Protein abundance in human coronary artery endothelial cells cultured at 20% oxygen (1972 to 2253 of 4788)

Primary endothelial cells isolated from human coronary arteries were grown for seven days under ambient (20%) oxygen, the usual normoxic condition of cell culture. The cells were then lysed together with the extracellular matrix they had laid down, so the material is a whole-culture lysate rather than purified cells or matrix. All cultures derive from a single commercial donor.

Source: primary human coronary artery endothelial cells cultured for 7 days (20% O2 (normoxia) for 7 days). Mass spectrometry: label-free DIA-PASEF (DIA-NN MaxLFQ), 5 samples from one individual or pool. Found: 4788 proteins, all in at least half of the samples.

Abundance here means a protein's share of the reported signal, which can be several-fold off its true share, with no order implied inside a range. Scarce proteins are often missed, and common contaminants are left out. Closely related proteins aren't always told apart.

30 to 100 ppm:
symbol,description
ABHD10,"Palmitoyl-protein thioesterase ABHD10, mitochondrial"
ABHD14B,Putative protein-lysine deacylase ABHD14B
ABI3,ABI gene family member 3
ACAA1,"3-ketoacyl-CoA thiolase, peroxisomal"
ACSL4,Long-chain-fatty-acid--CoA ligase 4
ACTR10,Actin-related protein 10
ADGB,Androglobin
ADPGK,ADP-dependent glucokinase
AFG3L2,Mitochondrial inner membrane m-AAA protease component AFG3L2
AGFG1,Arf-GAP domain and FG repeat-containing protein 1
ALDH3A2,Aldehyde dehydrogenase family 3 member A2
ANO10,Anoctamin-10
AP3M1,AP-3 complex subunit mu-1
AP3S1,AP-3 complex subunit sigma-1
APLP2,Amyloid beta precursor like protein 2
ARAP3,"Arf-GAP with Rho-GAP domain, ANK repeat and PH domain-containing protein 3"
ARF1,ADP-ribosylation factor 1
ARFGAP1,ADP-ribosylation factor GTPase-activating protein 1
ARFIP1,Arfaptin-1
ASF1A,Histone chaperone ASF1A
ATE1,Arginyl-tRNA--protein transferase 1
ATP13A1,Endoplasmic reticulum transmembrane helix translocase
ATP1B1,Sodium/potassium-transporting ATPase subunit beta-1
ATXN10,Ataxin-10
BABAM2,BRISC and BRCA1-A complex member 2
BAG2,BAG family molecular chaperone regulator 2
BCAS2,Pre-mRNA-splicing factor SPF27
BOP1,Ribosome biogenesis protein BOP1
CAB39L,Calcium-binding protein 39-like
CASP7,Caspase-7
CBR3,Carbonyl reductase [NADPH] 3
CBX5,Chromobox protein homolog 5
CCAR1,Cell division cycle and apoptosis regulator protein 1
CD2AP,CD2-associated protein
CDIPT,CDP-diacylglycerol--inositol 3-phosphatidyltransferase
CHD3/CHD4,Chromodomain-helicase-DNA-binding protein 3
CHID1,Chitinase domain-containing protein 1
CLNS1A,Methylosome subunit pICln
CLPTM1,Putative lipid scramblase CLPTM1
CLPX,"ATP-dependent clpX-like chaperone, mitochondrial"
CMAS,N-acylneuraminate cytidylyltransferase
CNPY4,Protein canopy homolog 4
CNTNAP1,Contactin-associated protein 1
COPS5,COP9 signalosome complex subunit 5
COPS8,COP9 signalosome complex subunit 8
CRYZ,Quinone oxidoreductase
CSNK2A2,Casein kinase II subunit alpha'
CTNNBL1,Beta-catenin-like protein 1
CUL2,Cullin-2
DAP3,Small ribosomal subunit protein mS29
DAPK3,Death-associated protein kinase 3
DDX24,ATP-dependent RNA helicase DDX24
DDX50,ATP-dependent RNA helicase DDX50
DIAPH1,Protein diaphanous homolog 1
DNAAF5,Dynein axonemal assembly factor 5
DNAJC11,DnaJ homolog subfamily C member 11
DNAJC9,DnaJ homolog subfamily C member 9
DNPEP,Aspartyl aminopeptidase
DNPH1,5-hydroxymethyl-dUMP N-hydrolase
DPP9,Dipeptidyl peptidase 9
DRAP1,Dr1-associated corepressor
DRG2,Developmentally-regulated GTP-binding protein 2
DUT,"Deoxyuridine 5'-triphosphate nucleotidohydrolase, mitochondrial"
EBNA1BP2,Probable rRNA-processing protein EBP2
ECHDC1,Ethylmalonyl-CoA decarboxylase
EDC4,Enhancer of mRNA-decapping protein 4
EIF2B2,Translation initiation factor eIF2B subunit beta
EMG1,Ribosomal RNA small subunit methyltransferase NEP1
ENO2,Gamma-enolase
EOGT,EGF domain-specific O-linked N-acetylglucosamine transferase
EPN1,Epsin-1
EPS15,Epidermal growth factor receptor substrate 15
ERAP2,Endoplasmic reticulum aminopeptidase 2
EXOC1,Exocyst complex component 1
EXOC4,Exocyst complex component 4
FAF2,FAS-associated factor 2
FAH,Fumarylacetoacetase
FAM3C,Protein FAM3C
FBLN1,Fibulin-1
FHL3,Four and a half LIM domains protein 3
FHOD1,FH1/FH2 domain-containing protein 1
FIP1L1,Pre-mRNA 3'-end-processing factor FIP1
FNDC3B,Fibronectin type III domain-containing protein 3B
FTSJ3,pre-rRNA 2'-O-ribose RNA methyltransferase FTSJ3
FUT8,"Alpha-(1,6)-fucosyltransferase"
GALNT1,Polypeptide N-acetylgalactosaminyltransferase 1
GALNT7,N-acetylgalactosaminyltransferase 7
GAPVD1,GTPase-activating protein and VPS9 domain-containing protein 1
GAR1,H/ACA ribonucleoprotein complex subunit 1
GATD1,Glutamine amidotransferase-like class 1 domain-containing protein 1
GBF1,Golgi-specific brefeldin A-resistance guanine nucleotide exchange factor 1
GDF15,Growth/differentiation factor 15
GET4,Golgi to ER traffic protein 4 homolog
GGCT,Gamma-glutamylcyclotransferase
GHITM,Growth hormone-inducible transmembrane protein
GIMAP1,GTPase IMAP family member 1
GJA1,Gap junction alpha-1 protein
GMDS,"GDP-mannose 4,6 dehydratase"
GNAQ,Guanine nucleotide-binding protein G(q) subunit alpha
GNL1,Guanine nucleotide-binding protein-like 1
GNL3,Guanine nucleotide-binding protein-like 3
GOLGA5,Golgin subfamily A member 5
GOLGB1,Golgin subfamily B member 1
GRWD1,Glutamate-rich WD repeat-containing protein 1
GSTT2B,Glutathione S-transferase theta-2B
GTPBP4,GTP-binding protein 4
HCFC1,Host cell factor 1
HDHD5,Haloacid dehalogenase-like hydrolase domain-containing 5
HEATR1,HEAT repeat-containing protein 1
HHIP,Hedgehog-interacting protein
HIBCH,"3-hydroxyisobutyryl-CoA hydrolase, mitochondrial"
HMGN1,Non-histone chromosomal protein HMG-14
HOMER3,Homer protein homolog 3
HOOK3,Protein Hook homolog 3
IDH3B,"Isocitrate dehydrogenase [NAD] subunit beta, mitochondrial"
IDUA,Alpha-L-iduronidase
IGBP1,Immunoglobulin-binding protein 1
IK,Protein Red
IRGQ,Immunity-related GTPase family Q protein
ISOC2,Isochorismatase domain-containing protein 2
ITGA6,Integrin alpha-6
KIF2A,Kinesin-like protein KIF2A
KLHL4,Kelch-like protein 4
LEMD2,LEM domain-containing protein 2
LMAN2L,VIP36-like protein
LMF2,Lipase maturation factor 2
LRRC8A,Volume-regulated anion channel subunit LRRC8A
LSM1,U6 snRNA-associated Sm-like protein LSm1
MAN2B1,Lysosomal alpha-mannosidase
MAP2K2,Dual specificity mitogen-activated protein kinase kinase 2
MICOS13,MICOS complex subunit MIC13
MIPEP,Mitochondrial intermediate peptidase
MIX23,Protein MIX23
MMP1,Interstitial collagenase
MMS19,MMS19 nucleotide excision repair protein homolog
MPG,DNA-3-methyladenine glycosylase
MPI,Mannose-6-phosphate isomerase
MRC2,C-type mannose receptor 2
MRI1,Methylthioribose-1-phosphate isomerase
MRPL13,Large ribosomal subunit protein uL13m
MRPL15,Large ribosomal subunit protein uL15m
MRPL22,Large ribosomal subunit protein uL22m
MRPL46,Large ribosomal subunit protein mL46
MRPS17,Small ribosomal subunit protein uS17m
MRPS23,Small ribosomal subunit protein mS23
MRPS27,Small ribosomal subunit protein mS27
MRPS28,Small ribosomal subunit protein bS1m
MRPS35,Small ribosomal subunit protein mS35
MRPS7,Small ribosomal subunit protein uS7m
MRPS9,Small ribosomal subunit protein uS9m
MTMR6,"Phosphatidylinositol-3,5-bisphosphate 3-phosphatase MTMR6"
MYG1,MYG1 exonuclease
MYH11,Myosin-11
MYO1E,Unconventional myosin-Ie
NCBP2,Nuclear cap-binding protein subunit 2
NCOA5,Nuclear receptor coactivator 5
NDRG3,Protein NDRG3
NDUFB7,NADH dehydrogenase [ubiquinone] 1 beta subcomplex subunit 7
NFKB1,Nuclear factor NF-kappa-B p105 subunit
NFU1,"NFU1 iron-sulfur cluster scaffold homolog, mitochondrial"
NGDN,Neuroguidin
NHERF2,Na(+)/H(+) exchange regulatory cofactor NHE-RF2
NHLRC2,NHL repeat-containing protein 2
NID2,Nidogen-2
NLN,"Neurolysin, mitochondrial"
NME3,Nucleoside diphosphate kinase 3
NOP16,Nucleolar protein 16
NPTN,Neuroplastin
NRDC,Nardilysin
NUDCD3,NudC domain-containing protein 3
NUDT3,Diphosphoinositol polyphosphate phosphohydrolase 1
NUMBL,Numb-like protein
NUP107,Nuclear pore complex protein Nup107
NUP133,Nuclear pore complex protein Nup133
NUP54,Nucleoporin p54
NUP58,Nucleoporin p58/p45
NUP85,Nuclear pore complex protein Nup85
NUP88,Nuclear pore complex protein Nup88
NUP98,Nuclear pore complex protein Nup98-Nup96
NXF1,Nuclear RNA export factor 1
OGFR,Opioid growth factor receptor
OPA1,"Dynamin-like GTPase OPA1, mitochondrial"
OSBP,Oxysterol-binding protein 1
OSBPL9,Oxysterol-binding protein-related protein 9
OVCA2,Esterase OVCA2
OXA1L,Mitochondrial inner membrane protein OXA1L
PBDC1,Protein PBDC1
PBXIP1,Pre-B-cell leukemia transcription factor-interacting protein 1
PDCD11,Protein RRP5 homolog
PDXDC1,Pyridoxal-dependent decarboxylase domain-containing protein 1
PFDN4,Prefoldin subunit 4
PIGS,GPI-anchor transamidase component PIGS
PIK3C2A,Phosphatidylinositol 4-phosphate 3-kinase C2 domain-containing subunit alpha
PLRG1,Pleiotropic regulator 1
PLS1,Plastin-1
PMPCB,Mitochondrial-processing peptidase subunit beta
PNPLA6,Patatin-like phospholipase domain-containing protein 6
POFUT2,GDP-fucose protein O-fucosyltransferase 2
PPIE,Peptidyl-prolyl cis-trans isomerase E
PPME1,Protein phosphatase methylesterase 1
PRKRA,Interferon-inducible double-stranded RNA-dependent protein kinase activator A
PRTFDC1,Phosphoribosyltransferase domain-containing protein 1
PSAT1,Phosphoserine aminotransferase
PSPH,Phosphoserine phosphatase
PTPN12,Tyrosine-protein phosphatase non-receptor type 12
PTPRB,Receptor-type tyrosine-protein phosphatase beta
PTRHD1,Putative peptidyl-tRNA hydrolase PTRHD1
PVR,Poliovirus receptor
PYCARD,Apoptosis-associated speck-like protein containing a CARD
Q6ZSR9,Uncharacterized protein FLJ45252
RAB3GAP2,Rab3 GTPase-activating protein non-catalytic subunit
RABIF,Guanine nucleotide exchange factor MSS4
RAD50,DNA repair protein RAD50
RANBP3,Ran-binding protein 3
RBM22,Pre-mRNA-splicing factor RBM22
RHOT2,Mitochondrial Rho GTPase 2
RNF121,E3 ubiquitin ligase RNF121
RP2,Protein XRP2
SART1,U4/U6.U5 tri-snRNP-associated protein 1
SCO2,"Protein SCO2 homolog, mitochondrial"
SCPEP1,Retinoid-inducible serine carboxypeptidase
SEC16A,Protein transport protein Sec16A
SEC22A,Vesicle-trafficking protein SEC22a
SEC24A,Protein transport protein Sec24A
SELENOH,Selenoprotein H
SETD3,Actin-histidine N-methyltransferase
SF3B4,Splicing factor 3B subunit 4
SLC16A1,Monocarboxylate transporter 1
SLC25A13,"Electrogenic aspartate/glutamate antiporter SLC25A13, mitochondrial"
SLC27A4,Long-chain fatty acid transport protein 4
SMARCA2/SMARCA4,SWI/SNF-related matrix-associated actin-dependent regulator of chromatin subfamily A member 2
SMARCE1,SWI/SNF-related matrix-associated actin-dependent regulator of chromatin subfamily E member 1
SNAP29,Synaptosomal-associated protein 29
SNAP91/PICALM,Clathrin coat assembly protein AP180
SNRPC,U1 small nuclear ribonucleoprotein C
SORBS3,Vinexin
SPART,Spartin
SRRM1,Serine/arginine repetitive matrix protein 1
SSU72,RNA polymerase II subunit A C-terminal domain phosphatase SSU72
STIM1,Stromal interaction molecule 1
STRN,Striatin
STRN3,Striatin-3
STUB1,E3 ubiquitin-protein ligase CHIP
STXBP1,Syntaxin-binding protein 1
SULT1A1/SULT1A2,Sulfotransferase 1A1
SULT1E1,Sulfotransferase 1E1
SUPT16H,FACT complex subunit SPT16
SVIL,Supervillin
SVIP,Small VCP/p97-interacting protein
SYNE2,Nesprin-2
SYNJ2BP,Synaptojanin-2-binding protein
SYPL1,Synaptophysin-like protein 1
TACC1,Transforming acidic coiled-coil-containing protein 1
TBC1D13,TBC1 domain family member 13
TBL3,Transducin beta-like protein 3
TBXAS1,Thromboxane-A synthase
TCOF1,Treacle protein
TEX264,Testis-expressed protein 264
THOP1,Thimet oligopeptidase
THYN1,Thymocyte nuclear protein 1
TMEM14C,Transmembrane protein 14C
TMEM201,Transmembrane protein 201
TMEM30A,Cell cycle control protein 50A
TNS1,Tensin-1
TOP2A/TOP2B,DNA topoisomerase 2-alpha
TOR1AIP2,Torsin-1A-interacting protein 2
TRIM21,E3 ubiquitin-protein ligase TRIM21
TRIOBP,TRIO and F-actin-binding protein
TUBG1,Tubulin gamma-1 chain
UAP1L1,UDP-N-acetylhexosamine pyrophosphorylase-like protein 1
UBE2O,(E3-independent) E2 ubiquitin-conjugating enzyme
UBE2Z,Ubiquitin-conjugating enzyme E2 Z
UFC1,Ubiquitin-fold modifier-conjugating enzyme 1
USP10,Ubiquitin carboxyl-terminal hydrolase 10
USP39,Ubiquitin carboxyl-terminal hydrolase 39
VPS25,Vacuolar protein-sorting-associated protein 25
VPS28,Vacuolar protein sorting-associated protein 28 homolog
WDR18,WD repeat-containing protein 18
YBX1,Y-box-binding protein 1
YES1,Tyrosine-protein kinase Yes
YIPF3,Protein YIPF3
ZFR,Zinc finger RNA-binding protein